# Arabidopsis thaliana NADH dehydrogenase [ubiquinone] 1 alpha subcomplex subunit 9, mitochondrial (At2g20360) [Q9SK66]

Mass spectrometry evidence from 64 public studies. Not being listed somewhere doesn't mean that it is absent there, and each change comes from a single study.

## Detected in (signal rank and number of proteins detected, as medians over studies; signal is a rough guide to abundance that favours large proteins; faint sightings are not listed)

  leaf epidermis	#350 of 3700 (1 study)
  leaf epidermis (Arabidopsis thaliana with Fusarium graminearum)	#370 of 3600 (1 study)
  root	#570 of 4800 (7 studies, 290 to 800)
  cultured cells	#670 of 5100 (2 studies, 570 to 770)
  whole plant	#760 of 4600 (5 studies, 550 to 870)
  shoot	#800 of 4400 (5 studies, 700 to 1600)
  seedling	#750 of 3800 (20 studies, middle half 440 to 1100)
  rosette	#900 of 4600 (2 studies, 740 to 1100)
  leaf	#830 of 2600 (11 studies, middle half 510 to 920)
  leaf trichomes	#500 of 940 (1 study)
  seed	#720 of 1400 (3 studies, 690 to 980)
  mature pollen	#1200 of 3700 (1 study)
  seedling (Arabidopsis thaliana with Actinacidiphila cocklensis)	#1200 of 2400 (1 study)
  seedling (Arabidopsis thaliana with Actinacidiphila bryophytorum)	#1300 of 2400 (1 study)
  embryo	#1200 of 1900 (1 study)
  cell suspension culture	#1900 of 4800 (1 study)
  dry seed	#2000 of 2800 (1 study)

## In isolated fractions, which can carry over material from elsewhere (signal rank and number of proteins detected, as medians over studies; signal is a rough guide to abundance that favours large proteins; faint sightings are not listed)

  root, plasma membrane	#47 of 4800 (1 study)
  pollen, mitochondria	#64 of 880 (1 study)
  chloroplasts	#310 of 3700 (1 study)
  inflorescence, nuclei-enriched extract	#380 of 3200 (1 study)
  leaf, thylakoid membranes	#470 of 2000 (1 study)
  leaf, cell wall	#570 of 2300 (1 study)
  seed, polysomes	#940 of 5300 (1 study)
  leaf, membranes	#740 of 2600 (1 study)
  seed, monosomes	#1700 of 6300 (1 study)

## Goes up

  imbibed (48 h) vs after-ripened seeds, monosomal fraction, in seeds of Arabidopsis thaliana accession Col-0: 3-fold (n=3)

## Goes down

  ciaf1-1 mutant vs wild type Col-0, in leaves of mature rosette of Arabidopsis thaliana: 2.4-fold (n=2)
  Cvi-0 vs Col-0, imbibed seeds, monosomal fraction, in seeds of Arabidopsis thaliana accession Cvi-0 vs seeds of Arabidopsis thaliana accession Col-0: 1.8-fold (n=3)
  lon1-1 mutant vs wild type Col-0, in 8-day-old dark-grown seedlings of Arabidopsis thaliana: 2.1-fold (n=3)
  light-grown vs dark-grown, in Arabidopsis thaliana cell suspension cultures: 1.8-fold (n=4)

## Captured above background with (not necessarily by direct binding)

  IMTACT affinity-purified vs crude mitochondrial fraction, flower buds, in mitochondria from flower buds of Arabidopsis thaliana expressing the IMTACT construct: 2.3-fold (n=4)
  SWP73B-YFP pull-down vs YFP-only control, in anti-GFP pull-downs from three-week-old Arabidopsis thaliana plants: 3.8-fold (n=6)